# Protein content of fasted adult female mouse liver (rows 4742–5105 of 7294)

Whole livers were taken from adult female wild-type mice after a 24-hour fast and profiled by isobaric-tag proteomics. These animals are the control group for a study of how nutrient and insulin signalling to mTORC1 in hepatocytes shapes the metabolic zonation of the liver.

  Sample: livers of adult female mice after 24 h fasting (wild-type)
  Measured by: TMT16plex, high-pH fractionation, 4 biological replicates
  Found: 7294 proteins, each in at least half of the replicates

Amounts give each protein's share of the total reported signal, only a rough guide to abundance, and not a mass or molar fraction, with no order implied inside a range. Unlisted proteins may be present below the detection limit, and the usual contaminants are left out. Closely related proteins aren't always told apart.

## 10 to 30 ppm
  2700097O09Rik RIKEN cDNA 2700097O09 gene
  5031439G07Rik Uncharacterized protein KIAA0930 homolog
  Aamdc Mth938 domain-containing protein
  Abca3 Phospholipid-transporting ATPase ABCA3
  Abtb2 Ankyrin repeat and BTB/POZ domain-containing protein 2
  Ace Angiotensin-converting enzyme
  Actbl2 Beta-actin-like protein 2
  Adgrl2 Adhesion G protein-coupled receptor L2
  Ago3 Protein argonaute-3
  Akt1s1 Proline-rich AKT1 substrate 1
  Alg11 GDP-Man:Man(3)GlcNAc(2)-PP-Dol alpha-1,2-mannosyltransferase
  Alg9 Alpha-1,2-mannosyltransferase ALG9
  Alkbh3 Alpha-ketoglutarate-dependent dioxygenase alkB homolog 3
  Alkbh5 RNA demethylase ALKBH5
  Angptl3 Angiopoietin-related protein 3
  Angptl6 Angiopoietin-related protein 6
  Anks1a Ankyrin repeat and SAM domain-containing protein 1A
  Ano10 Anoctamin-10
  Ap1s2 AP-1 complex subunit sigma-2
  Apaf1 Apoptotic protease-activating factor 1
  Apbb1ip Amyloid beta A4 precursor protein-binding family B member 1-interacting protein
  Apcs Serum amyloid P-component
  Arhgap29 Rho GTPase-activating protein 29
  Arhgap6 Rho GTPase-activating protein 6
  Arhgef40 Rho guanine nucleotide exchange factor 40
  Arpin Arpin
  Ascc2 Activating signal cointegrator 1 complex subunit 2
  Atp5if1 ATPase inhibitor, mitochondrial
  Atp8a1 Phospholipid-transporting ATPase IA
  B3gat3 Galactosylgalactosylxylosylprotein 3-beta-glucuronosyltransferase 3
  Bfar Bifunctional apoptosis regulator
  Bloc1s2 Biogenesis of lysosome-related organelles complex 1 subunit 2
  Bms1 BMS1 homolog, ribosome assembly protein (Yeast)
  Bod1l Biorientation of chromosomes in cell division protein 1-like 1
  Bpnt2 Golgi-resident adenosine 3',5'-bisphosphate 3'-phosphatase
  Brd2 Bromodomain-containing protein 2
  Cacna2d1 Voltage-dependent calcium channel subunit alpha-2/delta-1
  Camk2g Calcium/calmodulin-dependent protein kinase type II subunit gamma
  Cbfb Core-binding factor subunit beta
  Cbl E3 ubiquitin-protein ligase CBL
  Cc2d1a Coiled-coil and C2 domain-containing protein 1A
  Ccdc43 Coiled-coil domain-containing protein 43
  Ccnk Cyclin-K
  Ccny Cyclin-Y
  Cdadc1 Cytidine and dCMP deaminase domain-containing protein 1
  Cdc37l1 Hsp90 co-chaperone Cdc37-like 1
  Cdipt CDP-diacylglycerol--inositol 3-phosphatidyltransferase
  Cdk7 Cyclin-dependent kinase 7
  Cebpa CCAAT/enhancer-binding protein alpha
  Chd7 Chromodomain-helicase-DNA-binding protein 7
  Chmp6 Charged multivesicular body protein 6
  Chst13 Carbohydrate sulfotransferase
  Ciao2a Cytosolic iron-sulfur assembly component 2A
  Clec16a Protein CLEC16A
  Clip2 CAP-Gly domain-containing linker protein 2
  Cln5 Bis(monoacylglycero)phosphate synthase CLN5
  Cnn2 Calponin-2
  Cnot7 CCR4-NOT transcription complex subunit 7
  Col6a6 Collagen alpha-6(VI) chain
  Colec12 Collectin-12
  Commd1 COMM domain-containing protein 1
  Cops7b COP9 signalosome complex subunit 7b
  Copz2 Coatomer subunit zeta-2
  Coq10a Coenzyme Q-binding protein COQ10 homolog B, mitochondrial
  Creb3l3 Cyclic AMP-responsive element-binding protein 3-like protein 3
  Crebbp Histone lysine acetyltransferase CREBBP
  Ctbp2 C-terminal-binding protein 2
  Ctdp1 RNA polymerase II subunit A C-terminal domain phosphatase
  Ctu2 Cytoplasmic tRNA 2-thiolation protein 2
  Cwf19l2 CWF19-like protein 2
  Dctn6 Dynactin subunit 6
  Ddx10 Probable ATP-dependent RNA helicase DDX10
  Dennd2b DENN domain-containing protein 2B
  Dhrs9 Dehydrogenase/reductase SDR family member 9
  Dhx57 Putative ATP-dependent RNA helicase DHX57
  Dipk2a Divergent protein kinase domain 2A
  Dis3l DIS3-like exonuclease 1
  Dlgap4 Disks large-associated protein 4
  Dnaaf10 Dynein axonemal assembly factor 10
  Dnmt1 DNA (cytosine-5)-methyltransferase 1
  Dock2 Dedicator of cytokinesis protein 2
  Dock8 Dedicator of cytokinesis protein 8
  Dpep1 Dipeptidase 1
  Dpp8 Dipeptidyl peptidase 8
  Dusp28 Dual specificity phosphatase 28
  Dusp3 Dual specificity protein phosphatase 3
  Dym Dymeclin
  Dynll2 Dynein light chain 2, cytoplasmic
  Dynlrb1 Dynein light chain roadblock-type 1
  Edem3 ER degradation-enhancing alpha-mannosidase-like protein 3
  Egln1 Egl nine homolog 1
  Ehd2 EH domain-containing protein 2
  Entpd8 Ectonucleoside triphosphate diphosphohydrolase 8
  Epha2 Ephrin type-A receptor 2
  Ephb4 Ephrin type-B receptor 4
  F11 Coagulation factor XI
  Fads6 Fatty acid desaturase 6
  Fam8a1 Family with sequence similarity 8, member A1
  Fbxo38 F-box only protein 38
  Fem1b Protein fem-1 homolog B
  Fhip1b FHF complex subunit HOOK-interacting protein 1B
  Fkbpl FK506-binding protein-like
  Fnbp1l Formin-binding protein 1-like
  Fuca1 Tissue alpha-L-fucosidase
  Fundc2 FUN14 domain-containing protein 2
  Fxn Frataxin, mitochondrial
  Gabarapl2 Gamma-aminobutyric acid receptor-associated protein-like 2
  Garem1 GRB2-associated and regulator of MAPK protein
  Gemin4 Gem (Nuclear organelle) associated protein 4
  Gle1 mRNA export factor GLE1
  Gls Glutaminase kidney isoform, mitochondrial
  Gp1bb Platelet glycoprotein Ib beta chain
  Gpatch1 G patch domain-containing protein 1
  Gpr155 Lysosomal cholesterol signaling protein
  Gtf2b Transcription initiation factor IIB
  Gtf2h1 General transcription factor IIH subunit 1
  Gtf2h2 General transcription factor IIH subunit 2
  Gtf3c3 General transcription factor IIIC, polypeptide 3
  Gtf3c5 General transcription factor 3C polypeptide 5
  Gypc Glycophorin-C
  H2-Ab1 H-2 class II histocompatibility antigen, A beta chain
  Heatr6 HEAT repeat-containing protein 6
  Herpud1 Homocysteine-responsive endoplasmic reticulum-resident ubiquitin-like domain member 1 protein
  Homer3 Homer protein homolog 3
  Hras GTPase HRas
  Hspb8 Heat shock protein beta-8
  Ifi211 Interferon-activable protein 211
  Ifi30 Gamma-interferon-inducible lysosomal thiol reductase
  Ifitm3 Interferon-induced transmembrane protein 3
  Igfbp4 Insulin-like growth factor-binding protein 4
  Ighv1-11 Immunoglobulin heavy variable V1-11
  Ighv3-6 Ig heavy chain V region 3-6
  Ighv5-17 Ig heavy chain V region MOPC 21
  Ighv7-3 Immunoglobulin heavy variable 7-3
  Igkv19-93 Immunoglobulin kappa chain variable 19-93
  Igkv3-2 Ig kappa chain V-III region PC 2880/PC 1229
  Igkv4-57 Immunoglobulin kappa variable 4-57
  Igkv4-86 Ig kappa chain V-VI region J539
  Ikbke Inhibitor of nuclear factor kappa-B kinase subunit epsilon
  Imp4 U3 small nucleolar ribonucleoprotein protein IMP4
  Ints10 Integrator complex subunit 10
  Ints11 Integrator complex subunit 11
  Ints5 Integrator complex subunit 5
  Irf6 Interferon regulatory factor 6
  Irs2 Insulin receptor substrate 2
  Itfg1 T-cell immunomodulatory protein
  Itga3 Integrin alpha-3
  Iws1 Protein IWS1 homolog
  Kank3 KN motif and ankyrin repeat domain-containing protein 3
  Kdm2a Lysine-specific demethylase 2A
  Kdm3b Lysine-specific demethylase 3B
  Kidins220 Kinase D-interacting substrate of 220 kDa
  Klhdc3 Kelch domain-containing protein 3
  Klhl9/Klhl13 Kelch-like protein 9
  Kpna4 Importin subunit alpha-3
  Kri1 Protein KRI1 homolog
  Krr1 KRR1 small subunit processome component homolog
  Lama4 Laminin subunit alpha-4
  Lcn2 Neutrophil gelatinase-associated lipocalin
  Lgalsl Galectin-related protein
  Llph Protein LLP homolog
  Lman2l VIP36-like protein
  Lrat Lecithin retinol acyltransferase
  Lrch4 Leucine-rich repeat and calponin homology domain-containing protein 4
  Lsm3 U6 snRNA-associated Sm-like protein LSm3
  Lsm7 U6 snRNA-associated Sm-like protein LSm7
  Lyz2 Lysozyme C-2
  Map2k7 Dual specificity mitogen-activated protein kinase kinase 7
  Map3k20 Mitogen-activated protein kinase kinase kinase 20
  Map3k7 Mitogen-activated protein kinase kinase kinase 7
  Map4k5 Mitogen-activated protein kinase kinase kinase kinase 5
  Mapre3 Microtubule-associated protein RP/EB family member 3
  Marcksl1 MARCKS-related protein
  Masp2 Mannan-binding lectin serine protease 2
  Mcm2 DNA replication licensing factor MCM2
  Mcm5 DNA replication licensing factor MCM5
  Med23 Mediator of RNA polymerase II transcription subunit 23
  Mettl2 tRNA N(3)-cytidine methyltransferase METTL2
  Mief1 Mitochondrial dynamics protein MID51
  Mlst8 Target of rapamycin complex subunit LST8
  Mme Neprilysin
  Mrpl2 Large ribosomal subunit protein uL2m
  Mrpl21 Large ribosomal subunit protein bL21m
  Mrpl23 Large ribosomal subunit protein uL23m
  Mrps24 Small ribosomal subunit protein uS3m
  Mrps28 Small ribosomal subunit protein bS1m
  Msi2 RNA-binding protein Musashi homolog 2
  Msmo1 Methylsterol monooxygenase 1
  Msto1 Protein misato homolog 1
  Mtatp8 ATP synthase F(0) complex subunit 8
  Mtmr12 Myotubularin-related protein 12
  Mtpap Poly(A) RNA polymerase, mitochondrial
  Myl9 Myosin regulatory light polypeptide 9
  Myo1f Unconventional myosin-If
  Naa30 N-alpha-acetyltransferase 30
  Ncf1 Neutrophil cytosol factor 1
  Ncf2 Neutrophil cytosol factor 2
  Ndufab1 Acyl carrier protein, mitochondrial
  Nelfe Negative elongation factor E
  Neu1 Sialidase-1
  Neurl4 Neuralized-like protein 4
  Nfic Nuclear factor 1 C-type
  Nfkb2 Nuclear factor NF-kappa-B p100 subunit
  Nop14 Nucleolar protein 14
  Notch2 Neurogenic locus notch homolog protein 2
  Nr2f2/Nr2f1 COUP transcription factor 2
  Nrp1 Neuropilin-1
  Nsun5 28S rRNA (cytosine-C(5))-methyltransferase
  Nup58 Nucleoporin p58/p45
  Nxt2 NTF2-related export protein 2
  Otud7b OTU domain-containing protein 7B
  Pafah1b2 Platelet-activating factor acetylhydrolase IB subunit alpha2
  Pank2 Pantothenate kinase 2, mitochondrial
  Patj InaD-like protein
  Patl1 Protein PAT1 homolog 1
  Pcbd1 Pterin-4-alpha-carbinolamine dehydratase
  Pcp4l1 Purkinje cell protein 4-like protein 1
  Pcsk6 Proprotein convertase subtilisin/kexin type 6
  Pdzd11 PDZ domain-containing protein 11
  Peak1 Inactive tyrosine-protein kinase PEAK1
  Pex10 Peroxisome biogenesis factor 10
  Pglyrp2 N-acetylmuramoyl-L-alanine amidase
  Pgpep1 Pyroglutamyl-peptidase 1
  Pgs1 CDP-diacylglycerol--glycerol-3-phosphate 3-phosphatidyltransferase, mitochondrial
  Phaf1 Phagosome assembly factor 1
  Phgdh D-3-phosphoglycerate dehydrogenase
  Pi4kb Phosphatidylinositol 4-kinase beta
  Pigo GPI ethanolamine phosphate transferase 3, catalytic subunit
  Pin1 Peptidyl-prolyl cis-trans isomerase NIMA-interacting 1
  Pip4p1 Type 1 phosphatidylinositol 4,5-bisphosphate 4-phosphatase
  Pja1 E3 ubiquitin-protein ligase Praja-1
  Pkp1 Plakophilin-1
  Plscr1 Phospholipid scramblase 1
  Pno1 RNA-binding protein PNO1
  Pofut2 GDP-fucose protein O-fucosyltransferase 2
  Polb DNA polymerase beta
  Polr2h DNA-directed RNA polymerases I, II, and III subunit RPABC3
  Pomt1 Protein O-mannosyl-transferase 1
  Ppp1r37 Protein phosphatase 1 regulatory subunit 37
  Prkcz Protein kinase C zeta type
  Psph Phosphoserine phosphatase
  Pstpip2 Proline-serine-threonine phosphatase-interacting protein 2
  Ptgfrn Prostaglandin F2 receptor negative regulator
  Pts 6-pyruvoyl tetrahydrobiopterin synthase
  Pus7 Pseudouridylate synthase 7 homolog
  Rab30 Ras-related protein Rab-30
  Rab4b Ras-related protein Rab-4B
  Rbbp7 Histone-binding protein RBBP7
  Rbm34 RNA-binding protein 34
  Rbm4/Rbm4b RNA-binding protein 4
  Rbm5 RNA-binding protein 5
  Rbm6 RNA binding motif protein 6
  Rbms1/Rbms3 RNA-binding motif, single-stranded-interacting protein 1
  Rcor1 REST corepressor 1
  Rel Proto-oncogene c-Rel
  Rex1bd Required for excision 1-B domain-containing protein
  Rfc2 Replication factor C subunit 2
  Rhoc Rho-related GTP-binding protein RhoC
  Ric1 Guanine nucleotide exchange factor subunit RIC1
  Ric8a Chaperone Ric-8A
  Riox1 Ribosomal oxygenase 1
  Rnaseh2c Ribonuclease H2 subunit C
  Rnf149 E3 ubiquitin-protein ligase RNF149
  Rpa2 Replication protein A 32 kDa subunit
  Rpap1 RNA polymerase II-associated protein 1
  Rpe Ribulose-phosphate 3-epimerase
  Rpp30 Ribonuclease P protein subunit p30
  Rrp7a Ribosomal RNA-processing protein 7 homolog A
  Rsrc2 Arginine/serine-rich coiled-coil protein 2
  Rtn1 Reticulon-1
  Sbf2 Myotubularin-related protein 13
  Scaf1 Splicing factor, arginine/serine-rich 19
  Sdcbp Syntenin-1
  Sdf2 Stromal cell-derived factor 2
  Sema4a Semaphorin-4A
  Serinc3 Serine incorporator 3
  Sf3b4 Splicing factor 3B subunit 4
  Sfswap Splicing factor, suppressor of white-apricot homolog
  Sgpp1 Sphingosine-1-phosphate phosphatase 1
  Sh2b1 SH2B adapter protein 1
  Sh2d4a SH2 domain-containing protein 4A
  Sh3bgrl3 SH3 domain-binding glutamic acid-rich-like protein 3
  Slc25a35 Solute carrier family 25 member 35
  Slc25a51 Mitochondrial nicotinamide adenine dinucleotide transporter SLC25A51
  Slc30a7 Zinc transporter 7
  Slc35b2 Adenosine 3'-phospho 5'-phosphosulfate transporter 1
  Slc47a1 Multidrug and toxin extrusion protein 1
  Smim12 Small integral membrane protein 12
  Smim26 Gene model 561, (NCBI)
  Smpd3 Sphingomyelin phosphodiesterase 3
  Smpd4 Sphingomyelin phosphodiesterase 4
  Smyd5 Protein-lysine N-trimethyltransferase SMYD5
  Snrk SNF-related serine/threonine-protein kinase
  Snrpd1 Small nuclear ribonucleoprotein Sm D1
  Snx14 Sorting nexin-14
  Sphk1 Sphingosine kinase 1
  Sptlc1 Serine palmitoyltransferase 1
  Ssh3 Protein phosphatase Slingshot homolog 3
  St3gal3 CMP-N-acetylneuraminate-beta-1,4-galactoside alpha-2,3-sialyltransferase
  Stambp STAM-binding protein
  Stk16 Serine/threonine-protein kinase 16
  Stk4 Serine/threonine-protein kinase 4
  Strn4 Striatin-4
  Sugp1 SURP and G-patch domain-containing protein 1
  Tada3 Transcriptional adapter 3
  Taf6 Transcription initiation factor TFIID subunit 6
  Tax1bp1 Tax1-binding protein 1 homolog
  Tbc1d10b TBC1 domain family member 10B
  Tbc1d13 TBC1 domain family member 13
  Tcea3 Transcription elongation factor A protein 3
  Tdrkh Tudor and KH domain-containing protein
  Terf2 Telomeric repeat-binding factor 2
  Thnsl1 Threonine synthase-like 1
  Thoc3 THO complex subunit 3
  Thtpa Thiamine-triphosphatase
  Tle1/Tle4 Transducin-like enhancer protein 1
  Tma16 Translation machinery-associated protein 16
  Tmbim6 Bax inhibitor 1
  Tmem102 Transmembrane protein 102
  Tmem109 Voltage-gated monoatomic cation channel TMEM109
  Tmem131 Transmembrane protein 131
  Tmem186 Transmembrane protein 186
  Tmem53 Transmembrane protein 53
  Tmsb10 Thymosin beta-10
  Tmsb15l Thymosin beta 15b like
  Tmx4 Thioredoxin-related transmembrane protein 4
  Tomm22 Mitochondrial import receptor subunit TOM22 homolog
  Tox4 TOX high mobility group box family member 4
  Tppp Tubulin polymerization-promoting protein
  Trappc2l Trafficking protein particle complex subunit 2-like protein
  Trappc9 Trafficking protein particle complex subunit 9
  Trim32 E3 ubiquitin-protein ligase TRIM32
  Trim47 E3 ubiquitin-protein ligase TRIM47
  Trmt112 Multifunctional methyltransferase subunit TRM112-like protein
  Ttc17 Tetratricopeptide repeat protein 17
  Tubgcp2 Gamma-tubulin complex component 2
  Twf2 Twinfilin-2
  Txnip Thioredoxin-interacting protein
  Ube2g1 Ubiquitin-conjugating enzyme E2 G1
  Ube2g2 Ubiquitin-conjugating enzyme E2 G2
  Usp3 Ubiquitin carboxyl-terminal hydrolase 3
  Usp30 Ubiquitin carboxyl-terminal hydrolase 30
  Utp18 U3 small nucleolar RNA-associated protein 18 homolog
  Utp4 U3 small nucleolar RNA-associated protein 4 homolog
  Vps13b Intermembrane lipid transfer protein VPS13B
  Vps37a Vacuolar protein sorting-associated protein 37A
  Vps37c Vacuolar protein sorting-associated protein 37C
  Vps4a Vacuolar protein sorting-associated protein 4A
  Wdr5 WD repeat-containing protein 5
  Wwp2 NEDD4-like E3 ubiquitin-protein ligase WWP2
  Xpa DNA repair protein complementing XP-A cells homolog
  Xpc DNA repair protein complementing XP-C cells homolog
  Yipf5 Protein YIPF5
  Ythdc1 YTH domain-containing protein 1
  Ythdf2 YTH domain-containing family protein 2
  Zc3h7a Zinc finger CCCH type containing 7 A
  Zdhhc17 Palmitoyltransferase ZDHHC17
  Zfand1 AN1-type zinc finger protein 1
  Zfand2b AN1-type zinc finger protein 2B
  Zfpl1 Zinc finger protein-like 1
  Zfyve21 Zinc finger FYVE domain-containing protein 21
  Zmat2 Zinc finger matrin-type protein 2
  Znf830 Zinc finger protein 830
  Znrf2 E3 ubiquitin-protein ligase ZNRF2